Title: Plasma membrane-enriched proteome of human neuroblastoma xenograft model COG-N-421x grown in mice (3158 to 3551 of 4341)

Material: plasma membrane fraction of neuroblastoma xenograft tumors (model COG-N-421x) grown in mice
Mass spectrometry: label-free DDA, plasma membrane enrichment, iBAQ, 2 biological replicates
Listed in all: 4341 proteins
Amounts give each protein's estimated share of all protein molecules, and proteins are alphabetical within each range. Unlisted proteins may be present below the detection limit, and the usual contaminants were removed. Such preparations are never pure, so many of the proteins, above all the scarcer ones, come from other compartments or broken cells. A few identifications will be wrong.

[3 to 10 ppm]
gene name	name	usual location
ABCA3	Phospholipid-transporting ATPase ABCA3	endosome and multivesicular body membrane
ABCB10	ATP-binding cassette sub-family B member 10, mitochondrial	mitochondrion
ABCG1	ATP-binding cassette sub-family G member 1	endoplasmic reticulum and Golgi
ACAD8	Isobutyryl-CoA dehydrogenase, mitochondrial	mitochondrion
ACOT9	Acyl-coenzyme A thioesterase 9, mitochondrial	mitochondrion
ADCY9	Adenylate cyclase type 9	cell membrane
ADD3	Gamma-adducin	cytoplasm and cytoskeleton
ADGRA3	Adhesion G protein-coupled receptor A3	membrane
ADGRL1	Adhesion G protein-coupled receptor L1	cell membrane and cell projection
AGFG1	Arf-GAP domain and FG repeat-containing protein 1	nucleus and cytoplasmic vesicle
AGPAT3	1-acyl-sn-glycerol-3-phosphate acyltransferase gamma	endoplasmic reticulum and nucleus
AK3	GTP:AMP phosphotransferase AK3, mitochondrial	mitochondrion
ANK3	Ankyrin-3	cytoplasm and cytoskeleton
ANKFY1	Rabankyrin-5	cytoplasm and endosome membrane
AP3B1	AP-3 complex subunit beta-1	cytoplasmic vesicle and clathrin-coated vesicle membrane
AP3D1	AP-3 complex subunit delta-1	cytoplasm and Golgi
ARHGAP36	Rho GTPase-activating protein 36	
ARL13B	ADP-ribosylation factor-like protein 13B	cell projection and cilium membrane
ARL6	ADP-ribosylation factor-like protein 6	cell projection and cilium membrane
ARMH3	Armadillo-like helical domain-containing protein 3	Golgi and cytoplasm
ARRB2	Beta-arrestin-2	cytoplasm and nucleus
ASH2L	Set1/Ash2 histone methyltransferase complex subunit ASH2	nucleus
ASIC1	Acid-sensing ion channel 1	cell membrane and postsynaptic cell membrane
ASXL3	Putative Polycomb group protein ASXL3	nucleus
ATG9A	Autophagy-related protein 9A	preautophagosomal structure membrane and cytoplasmic vesicle
ATXN2L	Ataxin-2-like protein	membrane and cytoplasm
B4GAT1	Beta-1,4-glucuronyltransferase 1	Golgi
BAG5	BAG family molecular chaperone regulator 5	
BCAS3	BCAS3 microtubule associated cell migration factor	nucleus and cytoplasm
BCAT1	Branched-chain-amino-acid aminotransferase, cytosolic	cytoplasm
BCL7A	B-cell CLL/lymphoma 7 protein family member A	
BMPR1A	Bone morphogenetic protein receptor type-1A	cell membrane and cell surface
C1GALT1	Glycoprotein-N-acetylgalactosamine 3-beta-galactosyltransferase 1	membrane
C2orf72	Uncharacterized protein C2orf72	
CACNA2D3	Voltage-dependent calcium channel subunit alpha-2/delta-3	membrane
CACNB3	Voltage-dependent L-type calcium channel subunit beta-3	cytoplasm
CADM2	Cell adhesion molecule 2	cell membrane and synapse
CARM1	Histone-arginine methyltransferase CARM1	nucleus and cytoplasm
CASP2	Caspase-2	
CBARP	Voltage-dependent calcium channel beta subunit-associated regulatory protein	cytoplasmic vesicle and secretory vesicle
CCDC124	Coiled-coil domain-containing protein 124	cytoplasm and cytoskeleton
CCDC134	Coiled-coil domain-containing protein 134	endoplasmic reticulum and secreted
CDK17	Cyclin-dependent kinase 17	
CDK9	Cyclin-dependent kinase 9	nucleus and cytoplasm
CDV3	Protein CDV3 homolog	cytoplasm
CEBPZ	CCAAT/enhancer-binding protein zeta	nucleus
CEP131	Centrosomal protein of 131 kDa	cytoplasm and cytoskeleton
CEP41	Centrosomal protein of 41 kDa	cytoplasm and cytoskeleton
CEP97	Centrosomal protein of 97 kDa	cytoplasm and cytoskeleton
CFAP298	Cilia- and flagella-associated protein 298	cytoplasm and cytoskeleton
CHRNB4	Neuronal acetylcholine receptor subunit beta-4	synaptic cell membrane and cell membrane
CLSTN1	Calsyntenin-1	postsynaptic cell membrane and endoplasmic reticulum
CNKSR2	Connector enhancer of kinase suppressor of ras 2	cytoplasm and membrane
CNNM2	Metal transporter CNNM2	cell membrane
CNOT10	CCR4-NOT transcription complex subunit 10	cytoplasm and nucleus
CNST	Consortin	cell membrane and Golgi
COG2	Conserved oligomeric Golgi complex subunit 2	Golgi
COL1A1	Collagen alpha-1(I) chain	secreted and extracellular space
COPS7A	COP9 signalosome complex subunit 7a	cytoplasm and nucleus
COQ8B	Atypical kinase COQ8B, mitochondrial	mitochondrion and cytoplasm
COQ9	Ubiquinone biosynthesis protein COQ9, mitochondrial	mitochondrion
CORO7	Coronin-7	Golgi and cytoplasmic vesicle
CP	Ceruloplasmin	secreted
CPNE2	Copine-2	cytoplasm and nucleus
CPSF1	Cleavage and polyadenylation specificity factor subunit 1	nucleus and nucleoplasm
CPT2	Carnitine O-palmitoyltransferase 2, mitochondrial	mitochondrion
CSPG4	Chondroitin sulfate proteoglycan 4	cell membrane and apical cell membrane
CTDSP2	Carboxy-terminal domain RNA polymerase II polypeptide A small phosphatase 2	nucleus
CTNNAL1	Alpha-catulin	cytoplasm and cytoskeleton
CTTNBP2NL	CTTNBP2 N-terminal-like protein	cell projection and lamellipodium
CUL2	Cullin-2	nucleus
CUL4A	Cullin-4A	
DAGLB	Diacylglycerol lipase-beta	cell membrane
DCC	Netrin receptor DCC	membrane
DCK	Deoxycytidine kinase	nucleus
DCLK2	Serine/threonine-protein kinase DCLK2	cytoplasm and cytoskeleton
DCUN1D1	DCN1-like protein 1	nucleus and cytoplasm
DCUN1D3	DCN1-like protein 3	cell membrane and cytoplasm
DDI2	Protein DDI1 homolog 2	cytoplasm and cytosol
DDX19B	ATP-dependent RNA helicase DDX19B	cytoplasm and nucleus
DDX20	Probable ATP-dependent RNA helicase DDX20	cytoplasm and nucleus
DDX42	ATP-dependent RNA helicase DDX42	cytoplasm and nucleus
DDX55	ATP-dependent RNA helicase DDX55	nucleus and nucleoplasm
DGKK	Diacylglycerol kinase kappa	cell membrane
DHX30	ATP-dependent RNA helicase DHX30	cytoplasm and mitochondrion
DIPK1B	Divergent protein kinase domain 1B	endoplasmic reticulum
DNAJB1	DnaJ homolog subfamily B member 1	cytoplasm and nucleus
DNAJB12	DnaJ homolog subfamily B member 12	endoplasmic reticulum and nucleus
DNM3	Dynamin-3	cytoplasm and cytoskeleton
DPP6	A-type potassium channel modulatory protein DPP6	cell membrane
DPY19L3	Protein C-mannosyl-transferase DPY19L3	endoplasmic reticulum
DRG2	Developmentally-regulated GTP-binding protein 2	nucleus and cytoplasm
DVL2	Segment polarity protein dishevelled homolog DVL-2	cell membrane and cytoplasm
ECT2	Protein ECT2	nucleus and cytoplasm
EFR3A	Protein EFR3 homolog A	cell membrane and cytoplasm
EFR3B	Protein EFR3 homolog B	cell membrane and cytoplasm
EHHADH	Peroxisomal bifunctional enzyme	peroxisome
ENDOG	Endonuclease G, mitochondrial	mitochondrion
EPB41L5	Band 4.1-like protein 5	cytoplasm and cell junction
EPHA2	Ephrin type-A receptor 2	cell membrane and cell projection
EPHB3	Ephrin type-B receptor 3	cell membrane and cell projection
ETFDH	Electron transfer flavoprotein-ubiquinone oxidoreductase, mitochondrial	mitochondrion
ETNK1	Ethanolamine kinase 1	cytoplasm
EXOC2	Exocyst complex component 2	midbody and midbody ring
EXOC8	Exocyst complex component 8	cytoplasm and perinuclear region
EXOSC7	Exosome complex component RRP42	nucleus and nucleolus
EXOSC9	Exosome complex component RRP45	cytoplasm and nucleus
EXTL2	Exostosin-like 2	endoplasmic reticulum and secreted
FAM171B	Protein FAM171B	cytoplasmic granule and membrane
FAM91A1	Protein FAM91A1	Golgi and cytoplasmic vesicle
FANCI	Fanconi anemia group I protein	nucleus and cytoplasm
FAR1	Fatty acyl-CoA reductase 1	peroxisome
FGFR1	Fibroblast growth factor receptor 1	cell membrane and nucleus
FUT11	GDP-fucose protein O-fucosyltransferase 4	endoplasmic reticulum
GALK1	Galactokinase	
GAPVD1	GTPase-activating protein and VPS9 domain-containing protein 1	membrane and endosome
GEMIN4	Gem-associated protein 4	cytoplasm and nucleus
GFM1	Elongation factor G, mitochondrial	mitochondrion
GGA2	ADP-ribosylation factor-binding protein GGA2	Golgi and endosome membrane
GID8	Glucose-induced degradation protein 8 homolog	cytoplasm and nucleus
GLS	Glutaminase kidney isoform, mitochondrial	mitochondrion and cytoplasm
GLTP	Glycolipid transfer protein	cytoplasm
GNPTG	N-acetylglucosamine-1-phosphotransferase subunit gamma	secreted and Golgi
GON7	EKC/KEOPS complex subunit GON7	nucleus
GOPC	Golgi-associated PDZ and coiled-coil motif-containing protein	cytoplasm and Golgi
GPI	Glucose-6-phosphate isomerase	cytoplasm and secreted
GRIK3	Glutamate receptor ionotropic, kainate 3	cell membrane and postsynaptic cell membrane
GRSF1	G-rich sequence factor 1	mitochondrion and cytoplasm
GRWD1	Glutamate-rich WD repeat-containing protein 1	nucleus and nucleolus
GSTM1/GSTM4	Glutathione S-transferase Mu 1	cytoplasm
GTF2F2	General transcription factor IIF subunit 2	nucleus
GTF3C1	General transcription factor 3C polypeptide 1	nucleus
GTF3C2	General transcription factor 3C polypeptide 2	nucleus
GYG1	Glycogenin-1	cytoplasm and nucleus
HAUS2	HAUS augmin-like complex subunit 2	cytoplasm and cytoskeleton
HAUS8	HAUS augmin-like complex subunit 8	cytoplasm and cytoskeleton
HDHD2	Haloacid dehalogenase-like hydrolase domain-containing protein 2	
HEXB	Beta-hexosaminidase subunit beta	lysosome and cytoplasmic vesicle
HIBADH	3-hydroxyisobutyrate dehydrogenase, mitochondrial	mitochondrion
HIRIP3	HIRA-interacting protein 3	nucleus
HMG20A	High mobility group protein 20A	nucleus
HSPA12A	Heat shock 70 kDa protein 12A	cytoplasm and nucleus
HSPA12B	Heat shock 70 kDa protein 12B	
HTATSF1	17S U2 SnRNP complex component HTATSF1	nucleus and chromosome
IDH3G	Isocitrate dehydrogenase [NAD] subunit gamma, mitochondrial	mitochondrion
IFIT5	Interferon-induced protein with tetratricopeptide repeats 5	cell projection and ruffle membrane
INTS15	Integrator complex subunit 15	nucleus and chromosome
ITGA3	Integrin alpha-3	cell membrane and cell projection
IVD	Isovaleryl-CoA dehydrogenase, mitochondrial	mitochondrion
JAG2	Protein jagged-2	membrane
KIF4A	Chromosome-associated kinesin KIF4A	nucleus and cytoplasm
KIFAP3	Kinesin-associated protein 3	
KIFBP	KIF-binding protein	cytoplasm and cytoskeleton
KIFC1	Kinesin-like protein KIFC1	nucleus and cytoplasm
KIT	Mast/stem cell growth factor receptor Kit	cell membrane and cytoplasm
KLC2	Kinesin light chain 2	cytoplasm and cytoskeleton
LACTB2	Endoribonuclease LACTB2	mitochondrion
LAMC1	Laminin subunit gamma-1	secreted and extracellular space
LARP1	La-related protein 1	cytoplasm and cytoplasmic granule
LIPE	Hormone-sensitive lipase	cell membrane and membrane
LMTK2	Serine/threonine-protein kinase LMTK2	membrane
LPP	Lipoma-preferred partner	nucleus and cytoplasm
LRCH3	DISP complex protein LRCH3	cytoplasm
LRFN4	Leucine-rich repeat and fibronectin type-III domain-containing protein 4	membrane
LSM4	U6 snRNA-associated Sm-like protein LSm4	nucleus
MAN1B1	Endoplasmic reticulum mannosyl-oligosaccharide 1,2-alpha-mannosidase	endoplasmic reticulum
MAN2A1	Alpha-mannosidase 2	Golgi
MAP1S	Microtubule-associated protein 1S	nucleus and cytoplasm
MAP4	Microtubule-associated protein 4	cytoplasm and cytoskeleton
MAPK3	Mitogen-activated protein kinase 3	cytoplasm and nucleus
MAPK8IP3	C-Jun-amino-terminal kinase-interacting protein 3	cytoplasm and Golgi
MCCC1	Methylcrotonoyl-CoA carboxylase subunit alpha, mitochondrial	mitochondrion
MCCC2	Methylcrotonoyl-CoA carboxylase beta chain, mitochondrial	mitochondrion
MCTS1	Malignant T-cell-amplified sequence 1	cytoplasm
MCUR1	Mitochondrial calcium uniporter regulator 1	mitochondrion
MEAK7	MTOR-associated protein MEAK7	membrane and cytoplasm
MFSD14A	Hippocampus abundant transcript 1 protein	membrane
MGME1	Mitochondrial genome maintenance exonuclease 1	mitochondrion
MGMT	Methylated-DNA--protein-cysteine methyltransferase	nucleus
MMP16	Matrix metalloproteinase-16	cell membrane and secreted
MMS19	MMS19 nucleotide excision repair protein homolog	nucleus and cytoplasm
MMUT	Methylmalonyl-CoA mutase, mitochondrial	mitochondrion and cytoplasm
MOCS3	Adenylyltransferase and sulfurtransferase MOCS3	cytoplasm and cytosol
MORF4L2	Mortality factor 4-like protein 2	nucleus
MPC2	Mitochondrial pyruvate carrier 2	mitochondrion
MPRIP	Myosin phosphatase Rho-interacting protein	cytoplasm and cytoskeleton
MRC1	Macrophage mannose receptor 1	endosome membrane and cell membrane
MRE11	Double-strand break repair protein MRE11	nucleus and chromosome
MRPL21	Large ribosomal subunit protein bL21m	mitochondrion
MRPL47	Large ribosomal subunit protein uL29m	mitochondrion
MRPS5	Small ribosomal subunit protein uS5m	mitochondrion
MTNAP1	Mitochondrial nucleoid-associated protein 1	mitochondrion
MYD88	Myeloid differentiation primary response protein MyD88	cytoplasm and nucleus
MYEF2	Myelin expression factor 2	nucleus
MYO19	Unconventional myosin-XIX	mitochondrion and cytoplasm
NAGK	N-acetyl-D-glucosamine kinase	
NAT10	RNA cytidine acetyltransferase	nucleus and nucleolus
NBEA	Neurobeachin	cytoplasm and membrane
NCAM2	Neural cell adhesion molecule 2	cell membrane
NCR3LG1	Natural cytotoxicity triggering receptor 3 ligand 1	cell membrane
NDC1	Nucleoporin NDC1	nucleus and nuclear pore complex
NECAP1	Adaptin ear-binding coat-associated protein 1	cytoplasmic vesicle and clathrin-coated vesicle membrane
NEDD4	E3 ubiquitin-protein ligase NEDD4	cytoplasm and nucleus
NEDD4L	E3 ubiquitin-protein ligase NEDD4-like	cytoplasm and Golgi
NETO2	Neuropilin and tolloid-like protein 2	membrane
NHLRC2	NHL repeat-containing protein 2	cytoplasm and cytosol
NIPA1	Magnesium transporter NIPA1	cell membrane and early endosome
NIPBL	Nipped-B-like protein	nucleus and chromosome
NMNAT2	Nicotinamide/nicotinic acid mononucleotide adenylyltransferase 2	Golgi and cytoplasmic vesicle membrane
NOC4L	Nucleolar complex protein 4 homolog	nucleus and nucleolus
NOLC1	Nucleolar and coiled-body phosphoprotein 1	nucleus and nucleolus
NOMO1	BOS complex subunit NOMO1	endoplasmic reticulum
NOP16	Nucleolar protein 16	nucleus and nucleolus
NRDC	Nardilysin	mitochondrion and cell projection
NSUN5	28S rRNA (cytosine-C(5))-methyltransferase	nucleus and nucleolus
NTHL1	Endonuclease III-like protein 1	nucleus and mitochondrion
NUBP1	Cytosolic Fe-S cluster assembly factor NUBP1	cytoplasm and nucleus
NUDCD3	NudC domain-containing protein 3	
NUDT15	Nucleotide triphosphate diphosphatase NUDT15	
NUP160	Nuclear pore complex protein Nup160	nucleus and nuclear pore complex
NUP98	Nuclear pore complex protein Nup98-Nup96	nucleus and nuclear pore complex
OGA	Protein O-GlcNAcase	nucleus and cytoplasm
OMA1	Metalloendopeptidase OMA1, mitochondrial	mitochondrion
OPCML	Opioid-binding protein/cell adhesion molecule	cell membrane
OS9	Protein OS-9	endoplasmic reticulum
OTULINL	Inactive ubiquitin thioesterase OTULINL	cytoplasm and endoplasmic reticulum
P2RX7	P2X purinoceptor 7	cell membrane
PAF1	RNA polymerase II-associated factor 1 homolog	nucleus
PAIP1	Polyadenylate-binding protein-interacting protein 1	cytoplasm
PARS2	Probable proline--tRNA ligase, mitochondrial	mitochondrion
PBRM1	Protein polybromo-1	nucleus
PCBP4	Poly(rC)-binding protein 4	cytoplasm
PCDH20	Protocadherin-20	cell membrane
PCDHGC3	Protocadherin gamma-C3	cell membrane
PCID2	PCI domain-containing protein 2	cytoplasm and nucleus
PDIA5	Protein disulfide-isomerase A5	endoplasmic reticulum
PDLIM1	PDZ and LIM domain protein 1	cytoplasm and cytoskeleton
PDP1	[Pyruvate dehydrogenase [acetyl-transferring]]-phosphatase 1, mitochondrial	mitochondrion
PDS5A	Sister chromatid cohesion protein PDS5 homolog A	nucleus
PDS5B	Sister chromatid cohesion protein PDS5 homolog B	nucleus
PDXDC1	Pyridoxal-dependent decarboxylase domain-containing protein 1	
PEG10	Retrotransposon-derived protein PEG10	extracellular vesicle membrane and cytoplasm
PELO	Protein pelota homolog	cytoplasm
PELP1	Proline-, glutamic acid- and leucine-rich protein 1	nucleus and nucleolus
PES1	Pescadillo homolog	nucleus and nucleolus
PGAP4	GPI-N-acetylgalactosamine transferase PGAP4	Golgi
PGM3	Phosphoacetylglucosamine mutase	
PI4K2B	Phosphatidylinositol 4-kinase type 2-beta	cytoplasm and cytosol
PI4KA	Phosphatidylinositol 4-kinase alpha	cytoplasm and cell membrane
PIGA	Phosphatidylinositol N-acetylglucosaminyltransferase subunit A	endoplasmic reticulum
PKMYT1	Membrane-associated tyrosine- and threonine-specific cdc2-inhibitory kinase	endoplasmic reticulum and Golgi
PLEC	Plectin	cytoplasm and cytoskeleton
PLOD2	Procollagen-lysine,2-oxoglutarate 5-dioxygenase 2	rough endoplasmic reticulum membrane
PLSCR3	Phospholipid scramblase 3	mitochondrion and nucleus
PNN	Pinin	nucleus and cell junction
POGLUT1	Protein O-glucosyltransferase 1	endoplasmic reticulum
POLA1	DNA polymerase alpha catalytic subunit	nucleus and cytoplasm
POLDIP2	Polymerase delta-interacting protein 2	mitochondrion and nucleus
POLR3GL	DNA-directed RNA polymerase III subunit RPC7-like	nucleus
POLR3H	DNA-directed RNA polymerase III subunit RPC8	nucleus
POMGNT2	Protein O-linked-mannose beta-1,4-N-acetylglucosaminyltransferase 2	endoplasmic reticulum
PPFIA1	Liprin-alpha-1	cytoplasm and cell cortex
PPM1E	Protein phosphatase 1E	nucleus and cytoplasm
PPP1R12A	Protein phosphatase 1 regulatory subunit 12A	cytoplasm and cytoskeleton
PPP1R8	Nuclear inhibitor of protein phosphatase 1	nucleus and cytoplasm
PPP4R3A	Serine/threonine-protein phosphatase 4 regulatory subunit 3A	cytoplasm and cytoskeleton
PPP6R3	Serine/threonine-protein phosphatase 6 regulatory subunit 3	cytoplasm and nucleus
PRAME	Melanoma antigen preferentially expressed in tumors	nucleus and chromosome
PRCC	Proline-rich protein PRCC	nucleus
PRIM2	DNA primase large subunit	
PRKCD	Protein kinase C delta type	cytoplasm and perinuclear region
PSAT1	Phosphoserine aminotransferase	
PTGR3	Prostaglandin reductase 3	peroxisome
PTPMT1	Phosphatidylglycerophosphatase and protein-tyrosine phosphatase 1	mitochondrion
PTPRJ	Receptor-type tyrosine-protein phosphatase eta	cell membrane and cell projection
RAB30	Ras-related protein Rab-30	membrane and Golgi
RAB31	Ras-related protein Rab-31	Golgi and early endosome
RAB33A	Ras-related protein Rab-33A	cell membrane
RAB9A	Ras-related protein Rab-9A	cell membrane and endoplasmic reticulum
RAD50	DNA repair protein RAD50	nucleus and chromosome
RANBP2	E3 SUMO-protein ligase RanBP2	nucleus and nuclear pore complex
RANBP3	Ran-binding protein 3	cytoplasm and nucleus
REEP1	Receptor expression-enhancing protein 1	membrane and mitochondrion
RFC1	Replication factor C subunit 1	nucleus
RHOBTB3	Rho-related BTB domain-containing protein 3	Golgi
RIDA	2-iminobutanoate/2-iminopropanoate deaminase	cytoplasm and nucleus
RINT1	RAD50-interacting protein 1	cytoplasm and endoplasmic reticulum
RNF11	RING finger protein 11	early endosome and recycling endosome
RNF121	E3 ubiquitin ligase RNF121	endoplasmic reticulum
RNF149	E3 ubiquitin-protein ligase RNF149	membrane
RNF20	E3 ubiquitin-protein ligase BRE1A	nucleus
RNMT	mRNA cap guanine-N(7) methyltransferase	nucleus
ROR1	Inactive tyrosine-protein kinase transmembrane receptor ROR1	membrane and cell projection
RRBP1	Ribosome-binding protein 1	endoplasmic reticulum
RRP9	U3 small nucleolar RNA-interacting protein 2	nucleus and nucleolus
RRS1	Ribosome biogenesis regulatory protein homolog	nucleus and nucleolus
RTF1	RNA polymerase-associated protein RTF1 homolog	nucleus and nucleoplasm
SARS2	Serine--tRNA ligase, mitochondrial	mitochondrion
SBDS	Ribosome maturation protein SBDS	cytoplasm and nucleus
SCP2	Sterol carrier protein 2	peroxisome and cytoplasm
SCYL2	SCY1-like protein 2	cytoplasmic vesicle and clathrin-coated vesicle
SEC23IP	SEC23-interacting protein	cytoplasmic vesicle and copii-coated vesicle membrane
SEPTIN3	Neuronal-specific septin-3	cytoplasm and cytoskeleton
SEPTIN8	Septin-8	cytoplasm and cytoskeleton
SERINC3	Serine incorporator 3	cell membrane and Golgi
SERPING1	Plasma protease C1 inhibitor	secreted
SFRP1	Secreted frizzled-related protein 1	secreted
SFXN2	Sideroflexin-2	mitochondrion
SFXN4	Sideroflexin-4	mitochondrion
SGCE	Epsilon-sarcoglycan	cell membrane and sarcolemma
SH3BGRL2	SH3 domain-binding glutamic acid-rich-like protein 2	nucleus
SHC1	SHC-transforming protein 1	cytoplasm and cell junction
SIRPA	Tyrosine-protein phosphatase non-receptor type substrate 1	membrane
SLAIN2	SLAIN motif-containing protein 2	cytoplasm and cytoskeleton
SLC18A1	Chromaffin granule amine transporter	cytoplasmic vesicle and secretory vesicle membrane
SLC20A2	Sodium-dependent phosphate transporter 2	cell membrane and apical cell membrane
SLC25A33	Solute carrier family 25 member 33	mitochondrion
SLC2A3	Solute carrier family 2, facilitated glucose transporter member 3	cell membrane and perikaryon
SLC43A3	Equilibrative nucleobase transporter 1	basolateral cell membrane
SLC4A2	Anion exchange protein 2	apical cell membrane and basolateral cell membrane
SLC6A2	Sodium-dependent noradrenaline transporter	cell membrane and cell projection
SMAD1	Mothers against decapentaplegic homolog 1	cytoplasm and nucleus
SMARCD2	SWI/SNF-related matrix-associated actin-dependent regulator of chromatin subfamily D member 2	nucleus
SNF8	Vacuolar-sorting protein SNF8	cytoplasm and endosome membrane
SNRPA1	U2 small nuclear ribonucleoprotein A'	nucleus
SNRPE	Small nuclear ribonucleoprotein E	cytoplasm and cytosol
SNW1	SNW domain-containing protein 1	nucleus
SON	Protein SON	nucleus
SPAG7	Sperm-associated antigen 7	nucleus
SPAST	Spastin	membrane and endoplasmic reticulum
SPPL2B	Signal peptide peptidase-like 2B	cell membrane and Golgi
SPRED2	Sprouty-related, EVH1 domain-containing protein 2	cell membrane and cytoplasmic vesicle
SRR	Serine racemase	
SRRM1	Serine/arginine repetitive matrix protein 1	nucleus
SSBP3	Single-stranded DNA-binding protein 3	nucleus
ST6GALNAC3	Alpha-N-acetylgalactosaminide alpha-2,6-sialyltransferase 3	Golgi
STAM2	Signal transducing adapter molecule 2	cytoplasm and early endosome membrane
STAU2	Double-stranded RNA-binding protein Staufen homolog 2	cytoplasm and nucleus
STK39	STE20/SPS1-related proline-alanine-rich protein kinase	cytoplasm and nucleus
STK4	Serine/threonine-protein kinase 4	cytoplasm and nucleus
STRN	Striatin	cytoplasm and membrane
STXBP2	Syntaxin-binding protein 2	
SUCLG2	Succinate--CoA ligase [GDP-forming] subunit beta, mitochondrial	mitochondrion
SULF2	Extracellular sulfatase Sulf-2	endoplasmic reticulum and Golgi
TAOK1	Serine/threonine-protein kinase TAO1	cytoplasm
TARS1	Threonine--tRNA ligase 1, cytoplasmic	cytoplasm
TBC1D10B	TBC1 domain family member 10B	cytoplasm and cell membrane
TBC1D24	TBC1 domain family member 24	cell membrane and cytoplasm
TBCE	Tubulin-specific chaperone E	cytoplasm and cytoskeleton
TBL3	Transducin beta-like protein 3	nucleus and nucleolus
TCOF1	Treacle protein	nucleus and nucleolus
TESC	Calcineurin B homologous protein 3	nucleus and cytoplasm
TEX2	Testis-expressed protein 2	endoplasmic reticulum and nucleus
TH	Tyrosine 3-monooxygenase	cytoplasm and perinuclear region
THOC3	THO complex subunit 3	nucleus
THRAP3	Thyroid hormone receptor-associated protein 3	nucleus and nucleoplasm
THUMPD1	THUMP domain-containing protein 1	
THUMPD3	tRNA (guanine(6)-N(2))-methyltransferase THUMP3	cytoplasm
TMEM175	Endosomal/lysosomal proton channel TMEM175	endosome membrane and lysosome
TMEM201	Transmembrane protein 201	nucleus and cytoplasm
TMEM245	Transmembrane protein 245	membrane
TOLLIP	Toll-interacting protein	cytoplasm and endosome
TP53BP1	TP53-binding protein 1	nucleus and chromosome
TPCN1	Two pore channel protein 1	lysosome and endosome membrane
TPR	Nucleoprotein TPR	nucleus and nuclear pore complex
TRAF2	TNF receptor-associated factor 2	cytoplasm
TRAPPC13	Trafficking protein particle complex subunit 13	
TRAPPC6B	Trafficking protein particle complex subunit 6B	Golgi and endoplasmic reticulum
TRIO	Triple functional domain protein	cytoplasm and cell projection
TSR1	Pre-rRNA-processing protein TSR1 homolog	nucleus and nucleolus
TTK	Dual specificity protein kinase TTK	
TUBGCP2	Gamma-tubulin complex component 2	cytoplasm and cytoskeleton
U2SURP	U2 snRNP-associated SURP motif-containing protein	nucleus
UBA6	Ubiquitin-like modifier-activating enzyme 6	
UCHL3	Ubiquitin carboxyl-terminal hydrolase isozyme L3	cytoplasm
UPF1	Regulator of nonsense transcripts 1	cytoplasm and p-body
UPF3B	Regulator of nonsense transcripts 3B	nucleus and cytoplasm
UTP3	Something about silencing protein 10	nucleus and nucleolus
VANGL1	Vang-like protein 1	cell membrane
VEZF1	Vascular endothelial zinc finger 1	nucleus
VPS11	Vacuolar protein sorting-associated protein 11 homolog	endosome and late endosome membrane
VPS33A	Vacuolar protein sorting-associated protein 33A	cytoplasmic vesicle and late endosome membrane
VPS4A	Vacuolar protein sorting-associated protein 4A	late endosome membrane and midbody
VSTM2L	V-set and transmembrane domain-containing protein 2-like protein	
WAPL	Wings apart-like protein homolog	nucleus and chromosome
WASHC5	WASH complex subunit 5	cytoplasm and cytosol
WDR48	WD repeat-containing protein 48	nucleus and cytoplasm
WNK1	Serine/threonine-protein kinase WNK1	cytoplasm and nucleus
YTHDF2	YTH domain-containing family protein 2	cytoplasm and cytosol
ZCCHC3	Zinc finger CCHC domain-containing protein 3	cytoplasm
ZDHHC13	Palmitoyltransferase ZDHHC13	Golgi and cytoplasmic vesicle membrane
ZDHHC20	Palmitoyltransferase ZDHHC20	Golgi and cell membrane
ZNF326	DBIRD complex subunit ZNF326	nucleus
ZNF787	Zinc finger protein 787	nucleus